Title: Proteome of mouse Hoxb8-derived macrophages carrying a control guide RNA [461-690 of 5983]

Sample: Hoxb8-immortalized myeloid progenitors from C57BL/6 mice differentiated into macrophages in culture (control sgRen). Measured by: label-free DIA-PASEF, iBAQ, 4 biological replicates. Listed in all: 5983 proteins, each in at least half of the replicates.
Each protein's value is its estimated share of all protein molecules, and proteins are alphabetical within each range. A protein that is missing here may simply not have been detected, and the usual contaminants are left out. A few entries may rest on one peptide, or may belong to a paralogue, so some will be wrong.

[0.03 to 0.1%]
{"Gene": "Acads", "Name": "Short-chain specific acyl-CoA dehydrogenase, mitochondrial"}
{"Gene": "Actg1", "Name": "Actin, gamma, cytoplasmic 1"}
{"Gene": "Adss1", "Name": "Adenylosuccinate synthetase isozyme 1"}
{"Gene": "Aga", "Name": "N(4)-(beta-N-acetylglucosaminyl)-L-asparaginase"}
{"Gene": "Aldoc", "Name": "Fructose-bisphosphate aldolase C"}
{"Gene": "Ap2b1", "Name": "AP-2 complex subunit beta"}
{"Gene": "Apbb1ip", "Name": "Amyloid beta A4 precursor protein-binding family B member 1-interacting protein"}
{"Gene": "Arcn1", "Name": "Coatomer subunit delta"}
{"Gene": "Arl6ip5", "Name": "PRA1 family protein 3"}
{"Gene": "Arl8b", "Name": "ADP-ribosylation factor-like protein 8B"}
{"Gene": "Atp1a1", "Name": "Sodium/potassium-transporting ATPase subunit alpha-1"}
{"Gene": "Atp5pb", "Name": "ATP synthase peripheral stalk subunit b, mitochondrial"}
{"Gene": "Atp6v1f", "Name": "V-type proton ATPase subunit F"}
{"Gene": "Bcap31", "Name": "B-cell receptor-associated protein 31"}
{"Gene": "Bcat2", "Name": "Branched-chain-amino-acid aminotransferase, mitochondrial"}
{"Gene": "Blvrb", "Name": "Flavin reductase (NADPH)"}
{"Gene": "Bola2", "Name": "BolA-like protein 2"}
{"Gene": "Cct4", "Name": "T-complex protein 1 subunit delta"}
{"Gene": "Cdc37", "Name": "Hsp90 co-chaperone Cdc37"}
{"Gene": "Cdca8", "Name": "Borealin"}
{"Gene": "Cnpy2", "Name": "Protein canopy homolog 2"}
{"Gene": "Coro1b", "Name": "Coronin-1B"}
{"Gene": "Coro7", "Name": "Coronin-7"}
{"Gene": "Ctsc", "Name": "Dipeptidyl peptidase 1"}
{"Gene": "Cyb5b", "Name": "Cytochrome b5 type B"}
{"Gene": "Dad1", "Name": "Dolichyl-diphosphooligosaccharide--protein glycosyltransferase subunit DAD1"}
{"Gene": "Dars1", "Name": "Aspartate--tRNA ligase, cytoplasmic"}
{"Gene": "Dbnl", "Name": "Drebrin-like protein"}
{"Gene": "Dctn2", "Name": "Dynactin subunit 2"}
{"Gene": "Ddx3x", "Name": "ATP-dependent RNA helicase DDX3X"}
{"Gene": "Dhrs1", "Name": "Dehydrogenase/reductase SDR family member 1"}
{"Gene": "Diaph1", "Name": "Diaphanous related formin 1"}
{"Gene": "Dnajb11", "Name": "DnaJ homolog subfamily B member 11"}
{"Gene": "Dock2", "Name": "Dedicator of cytokinesis protein 2"}
{"Gene": "Dync1h1", "Name": "Cytoplasmic dynein 1 heavy chain 1"}
{"Gene": "Ebp", "Name": "3-beta-hydroxysteroid-Delta(8),Delta(7)-isomerase"}
{"Gene": "Ehd1", "Name": "EH domain-containing protein 1"}
{"Gene": "Ehd3", "Name": "EH domain-containing protein 3"}
{"Gene": "Eif3a", "Name": "Eukaryotic translation initiation factor 3 subunit A"}
{"Gene": "Fabp4", "Name": "Fatty acid-binding protein, adipocyte"}
{"Gene": "Fdps", "Name": "Farnesyl pyrophosphate synthase"}
{"Gene": "Fh", "Name": "Fumarate hydratase, mitochondrial"}
{"Gene": "Fkbp1a", "Name": "Peptidyl-prolyl cis-trans isomerase FKBP1A"}
{"Gene": "G3bp1", "Name": "Ras GTPase-activating protein-binding protein 1"}
{"Gene": "Gas7", "Name": "Growth arrest specific 7"}
{"Gene": "Gatd3", "Name": "Glutamine amidotransferase-like class 1 domain-containing protein 3, mitochondrial"}
{"Gene": "Gba1", "Name": "Lysosomal acid glucosylceramidase"}
{"Gene": "Ggh", "Name": "Gamma-glutamyl hydrolase"}
{"Gene": "Glo1", "Name": "Lactoylglutathione lyase"}
{"Gene": "Glod4", "Name": "Glyoxalase domain-containing protein 4"}
{"Gene": "Gltp", "Name": "Glycolipid transfer protein"}
{"Gene": "Gmfb", "Name": "Glia maturation factor beta"}
{"Gene": "Gns", "Name": "N-acetylglucosamine-6-sulfatase"}
{"Gene": "Got1", "Name": "Aspartate aminotransferase, cytoplasmic"}
{"Gene": "Grpel1", "Name": "GrpE protein homolog 1, mitochondrial"}
{"Gene": "Gsr", "Name": "Glutathione reductase, mitochondrial"}
{"Gene": "Gsto1", "Name": "Glutathione S-transferase omega-1"}
{"Gene": "H1-1", "Name": "Histone H1.1"}
{"Gene": "H1-4", "Name": "Histone H1.4"}
{"Gene": "H2ac21", "Name": "Histone H2A type 2-B"}
{"Gene": "Hadh", "Name": "Hydroxyacyl-coenzyme A dehydrogenase, mitochondrial"}
{"Gene": "Hdgf", "Name": "Hepatoma-derived growth factor"}
{"Gene": "Hsd17b11", "Name": "Estradiol 17-beta-dehydrogenase 11"}
{"Gene": "Hspa4", "Name": "Heat shock 70 kDa protein 4"}
{"Gene": "Ier3ip1", "Name": "Immediate early response 3-interacting protein 1"}
{"Gene": "Ifi204", "Name": "Interferon-activable protein 204"}
{"Gene": "Ifitm2", "Name": "Interferon-induced transmembrane protein 2"}
{"Gene": "Ilk", "Name": "Scaffold protein ILK"}
{"Gene": "Kgd4", "Name": "Alpha-ketoglutarate dehydrogenase component 4"}
{"Gene": "Khdrbs1", "Name": "KH domain-containing, RNA-binding, signal transduction-associated protein 1"}
{"Gene": "Kpnb1", "Name": "Importin subunit beta-1"}
{"Gene": "Lamtor1", "Name": "Ragulator complex protein LAMTOR1"}
{"Gene": "Lipa", "Name": "Lysosomal acid lipase/cholesteryl ester hydrolase"}
{"Gene": "Lman1", "Name": "Protein ERGIC-53"}
{"Gene": "Lman2", "Name": "Vesicular integral-membrane protein VIP36"}
{"Gene": "Lmnb1", "Name": "Lamin-B1"}
{"Gene": "Lypla2", "Name": "Acyl-protein thioesterase 2"}
{"Gene": "Man2b1", "Name": "Lysosomal alpha-mannosidase"}
{"Gene": "Mapre1", "Name": "Microtubule-associated protein RP/EB family member 1"}
{"Gene": "Mlec", "Name": "Malectin"}
{"Gene": "Mpp1", "Name": "55 kDa erythrocyte membrane protein"}
{"Gene": "Myo1f", "Name": "Myosin IF"}
{"Gene": "Myo1g", "Name": "Unconventional myosin-Ig"}
{"Gene": "Nans", "Name": "N-acetylneuraminate-9-phosphate synthase"}
{"Gene": "Nars1", "Name": "Asparagine--tRNA ligase, cytoplasmic"}
{"Gene": "Ncf2", "Name": "Neutrophil cytosol factor 2"}
{"Gene": "Ncf4", "Name": "Neutrophil cytosol factor 4"}
{"Gene": "Ncl", "Name": "Nucleolin"}
{"Gene": "Ndufa5", "Name": "NADH dehydrogenase [ubiquinone] 1 alpha subcomplex subunit 5"}
{"Gene": "Ndufb4", "Name": "NADH dehydrogenase [ubiquinone] 1 beta subcomplex subunit 4"}
{"Gene": "Ndufb9", "Name": "NADH dehydrogenase [ubiquinone] 1 beta subcomplex subunit 9"}
{"Gene": "Nono", "Name": "Non-POU domain-containing octamer-binding protein"}
{"Gene": "Nsf", "Name": "Vesicle-fusing ATPase"}
{"Gene": "Nucb1", "Name": "Nucleobindin-1"}
{"Gene": "Osbpl8", "Name": "Oxysterol-binding protein-related protein 8"}
{"Gene": "Oxct1", "Name": "Succinyl-CoA:3-ketoacid coenzyme A transferase 1, mitochondrial"}
{"Gene": "Paics", "Name": "Bifunctional phosphoribosylaminoimidazole carboxylase/phosphoribosylaminoimidazole succinocarboxamide synthetase"}
{"Gene": "Pdcd5", "Name": "Programmed cell death protein 5"}
{"Gene": "Pdcd6ip", "Name": "Programmed cell death 6-interacting protein"}
{"Gene": "Pdha1", "Name": "Pyruvate dehydrogenase E1 component subunit alpha, somatic form, mitochondrial"}
{"Gene": "Pdhb", "Name": "Pyruvate dehydrogenase E1 component subunit beta, mitochondrial"}
{"Gene": "Pepd", "Name": "Xaa-Pro dipeptidase"}
{"Gene": "Pfkl", "Name": "ATP-dependent 6-phosphofructokinase, liver type"}
{"Gene": "Pfkp", "Name": "ATP-dependent 6-phosphofructokinase, platelet type"}
{"Gene": "Plekho2", "Name": "Pleckstrin homology domain-containing family O member 2"}
{"Gene": "Plin3", "Name": "Perilipin-3"}
{"Gene": "Ppt1", "Name": "Palmitoyl-protein thioesterase 1"}
{"Gene": "Prkcd", "Name": "Protein kinase C delta type"}
{"Gene": "Psma1", "Name": "Proteasome subunit alpha type-1"}
{"Gene": "Psma2", "Name": "Proteasome subunit alpha type-2"}
{"Gene": "Psmb3", "Name": "Proteasome subunit beta type-3"}
{"Gene": "Psmb8", "Name": "Proteasome subunit beta type-8"}
{"Gene": "Psmc1", "Name": "26S proteasome regulatory subunit 4"}
{"Gene": "Psmc2", "Name": "26S proteasome regulatory subunit 7"}
{"Gene": "Psmc5", "Name": "26S proteasome regulatory subunit 8"}
{"Gene": "Psmd13", "Name": "26S proteasome non-ATPase regulatory subunit 13"}
{"Gene": "Psmd2", "Name": "26S proteasome non-ATPase regulatory subunit 2"}
{"Gene": "Psmd4", "Name": "26S proteasome non-ATPase regulatory subunit 4"}
{"Gene": "Psmd6", "Name": "26S proteasome non-ATPase regulatory subunit 6"}
{"Gene": "Pycard", "Name": "Apoptosis-associated speck-like protein containing a CARD"}
{"Gene": "Rab10", "Name": "Ras-related protein Rab-10"}
{"Gene": "Rab1b", "Name": "small monomeric GTPase"}
{"Gene": "Rab21", "Name": "Ras-related protein Rab-21"}
{"Gene": "Rab6a", "Name": "Ras-related protein Rab-6A"}
{"Gene": "Rad23b", "Name": "UV excision repair protein RAD23 homolog B"}
{"Gene": "Rap2b", "Name": "Ras-related protein Rap-2b"}
{"Gene": "Rars1", "Name": "Arginine--tRNA ligase, cytoplasmic"}
{"Gene": "Rbbp7", "Name": "Histone-binding protein RBBP7"}
{"Gene": "Rpl11", "Name": "Large ribosomal subunit protein uL5"}
{"Gene": "Rpl13a", "Name": "Large ribosomal subunit protein uL13"}
{"Gene": "Rpl34", "Name": "Large ribosomal subunit protein eL34"}
{"Gene": "Rpl37a", "Name": "Large ribosomal subunit protein eL43"}
{"Gene": "Rpl38", "Name": "Large ribosomal subunit protein eL38"}
{"Gene": "Rps15", "Name": "Small ribosomal subunit protein uS19"}
{"Gene": "Rps26", "Name": "Small ribosomal subunit protein eS26"}
{"Gene": "Rtn4", "Name": "Reticulon-4"}
{"Gene": "RTRAF", "Name": "RNA transcription, translation and transport factor protein"}
{"Gene": "Sdha", "Name": "Succinate dehydrogenase [ubiquinone] flavoprotein subunit, mitochondrial"}
{"Gene": "Sdhc", "Name": "Succinate dehydrogenase cytochrome b560 subunit, mitochondrial"}
{"Gene": "Sec13", "Name": "Protein SEC13 homolog"}
{"Gene": "Sec22b", "Name": "Vesicle-trafficking protein SEC22b"}
{"Gene": "Sec61b", "Name": "Protein transport protein Sec61 subunit beta"}
{"Gene": "Septin2", "Name": "Septin-2"}
{"Gene": "Slc25a11", "Name": "Mitochondrial 2-oxoglutarate/malate carrier protein"}
{"Gene": "Slc25a12", "Name": "Electrogenic aspartate/glutamate antiporter SLC25A12, mitochondrial"}
{"Gene": "Slc25a24", "Name": "Mitochondrial adenyl nucleotide antiporter SLC25A24"}
{"Gene": "Slc35a4", "Name": "Solute carrier family 35, member A4"}
{"Gene": "Snrpa1", "Name": "U2 small nuclear ribonucleoprotein A'"}
{"Gene": "Snu13", "Name": "NHP2-like protein 1"}
{"Gene": "Spcs2", "Name": "Signal peptidase complex subunit 2"}
{"Gene": "Spcs3", "Name": "Signal peptidase complex subunit 3"}
{"Gene": "Sri", "Name": "Sorcin"}
{"Gene": "Ssb", "Name": "Lupus La protein homolog"}
{"Gene": "Ssr1", "Name": "Translocon-associated protein subunit alpha"}
{"Gene": "Stfa3", "Name": "Stefin-3"}
{"Gene": "Suclg1", "Name": "Succinate--CoA ligase [ADP/GDP-forming] subunit alpha, mitochondrial"}
{"Gene": "Syncrip", "Name": "Heterogeneous nuclear ribonucleoprotein Q"}
{"Gene": "Tcirg1", "Name": "V-type proton ATPase subunit a"}
{"Gene": "Tecr", "Name": "Very-long-chain enoyl-CoA reductase"}
{"Gene": "Tmem14c", "Name": "Transmembrane protein 14C"}
{"Gene": "Tmx1", "Name": "Thioredoxin-related transmembrane protein 1"}
{"Gene": "Tmx3", "Name": "Protein disulfide-isomerase TMX3"}
{"Gene": "Tsn", "Name": "Translin"}
{"Gene": "Tufm", "Name": "Elongation factor Tu, mitochondrial"}
{"Gene": "Twf2", "Name": "Twinfilin-2"}
{"Gene": "Txndc5", "Name": "Thioredoxin domain-containing protein 5"}
{"Gene": "Ufc1", "Name": "Ubiquitin-fold modifier-conjugating enzyme 1"}
{"Gene": "Uggt1", "Name": "UDP-glucose:glycoprotein glucosyltransferase 1"}
{"Gene": "Ugp2", "Name": "UTP--glucose-1-phosphate uridylyltransferase"}
{"Gene": "Uqcrc1", "Name": "Cytochrome b-c1 complex subunit 1, mitochondrial"}
{"Gene": "Uqcrh", "Name": "Cytochrome b-c1 complex subunit 6, mitochondrial"}
{"Gene": "Usp14", "Name": "Ubiquitin carboxyl-terminal hydrolase 14"}
{"Gene": "Vasp", "Name": "Vasodilator-stimulated phosphoprotein"}
{"Gene": "Vcl", "Name": "Vinculin"}
{"Gene": "Vps35", "Name": "Vacuolar protein sorting-associated protein 35"}
{"Gene": "Ybx1", "Name": "Y-box-binding protein 1"}
{"Gene": "Zyx", "Name": "Zyxin"}

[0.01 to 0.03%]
{"Gene": "Acot9", "Name": "Acyl-coenzyme A thioesterase 9, mitochondrial"}
{"Gene": "Actn1", "Name": "Alpha-actinin-1"}
{"Gene": "Ahcy", "Name": "Adenosylhomocysteinase"}
{"Gene": "Alyref", "Name": "THO complex subunit 4"}
{"Gene": "Anxa11", "Name": "Annexin A11"}
{"Gene": "Atg3", "Name": "Ubiquitin-like-conjugating enzyme ATG3"}
{"Gene": "Blmh", "Name": "Bleomycin hydrolase"}
{"Gene": "Bphl", "Name": "Serine hydrolase BPHL"}
{"Gene": "Cat", "Name": "Catalase"}
{"Gene": "Cd36", "Name": "Platelet glycoprotein 4"}
{"Gene": "Chmp4b", "Name": "Charged multivesicular body protein 4b"}
{"Gene": "Copa", "Name": "Coatomer subunit alpha"}
{"Gene": "Copb1", "Name": "Coatomer subunit beta"}
{"Gene": "Cst3", "Name": "Cystatin-C"}
{"Gene": "Dnm2", "Name": "dynamin GTPase"}
{"Gene": "Eif4e", "Name": "Eukaryotic translation initiation factor 4E"}
{"Gene": "Elob", "Name": "Elongin-B"}
{"Gene": "Gars1", "Name": "Glycine--tRNA ligase"}
{"Gene": "Glb1", "Name": "Beta-galactosidase"}
{"Gene": "Glrx3", "Name": "Glutaredoxin-3"}
{"Gene": "Hexb", "Name": "Beta-hexosaminidase subunit beta"}
{"Gene": "Hibadh", "Name": "3-hydroxyisobutyrate dehydrogenase, mitochondrial"}
{"Gene": "Hnrnpul2", "Name": "Heterogeneous nuclear ribonucleoprotein U-like protein 2"}
{"Gene": "Lamtor2", "Name": "Ragulator complex protein LAMTOR2"}
{"Gene": "Lrrc25", "Name": "Leucine-rich repeat-containing protein 25"}
{"Gene": "Mapk14", "Name": "Mitogen-activated protein kinase 14"}
{"Gene": "Mapk3", "Name": "Mitogen-activated protein kinase 3"}
{"Gene": "Mrpl12", "Name": "Large ribosomal subunit protein bL12m"}
{"Gene": "Naglu", "Name": "Alpha-N-acetylglucosaminidase"}
{"Gene": "Ndufs3", "Name": "NADH dehydrogenase [ubiquinone] iron-sulfur protein 3, mitochondrial"}
{"Gene": "Ndufv2", "Name": "NADH dehydrogenase [ubiquinone] flavoprotein 2, mitochondrial"}
{"Gene": "Nqo2", "Name": "Ribosyldihydronicotinamide dehydrogenase [quinone]"}
{"Gene": "Ostc", "Name": "Oligosaccharyltransferase complex subunit OSTC"}
{"Gene": "Pdcd6", "Name": "Programmed cell death protein 6"}
{"Gene": "Phgdh", "Name": "D-3-phosphoglycerate dehydrogenase"}
{"Gene": "Pitpna", "Name": "Phosphatidylinositol transfer protein alpha isoform"}
{"Gene": "Plbd2", "Name": "Putative phospholipase B-like 2"}
{"Gene": "Psma3", "Name": "Proteasome subunit alpha type-3"}
{"Gene": "Psma4", "Name": "Proteasome subunit alpha type-4"}
{"Gene": "Psmd12", "Name": "26S proteasome non-ATPase regulatory subunit 12"}
{"Gene": "Ptpa", "Name": "Serine/threonine-protein phosphatase 2A activator"}
{"Gene": "Qars1", "Name": "Glutamine--tRNA ligase"}
{"Gene": "Rnpep", "Name": "Aminopeptidase B"}
{"Gene": "Rpl29", "Name": "Large ribosomal subunit protein eL29"}
{"Gene": "Set", "Name": "Protein SET"}
{"Gene": "Sfpq", "Name": "Splicing factor proline/glutamine rich (polypyrimidine tract binding protein associated)"}
{"Gene": "Slc37a2", "Name": "Glucose-6-phosphate exchanger SLC37A2"}
{"Gene": "Snrpf", "Name": "Small nuclear ribonucleoprotein F"}
{"Gene": "Stk4", "Name": "Serine/threonine-protein kinase 4"}
{"Gene": "Tmod3", "Name": "Tropomodulin-3"}
{"Gene": "Tomm22", "Name": "Mitochondrial import receptor subunit TOM22 homolog"}
{"Gene": "Ube2i", "Name": "SUMO-conjugating enzyme UBC9"}
{"Gene": "Ube2m", "Name": "NEDD8-conjugating enzyme Ubc12"}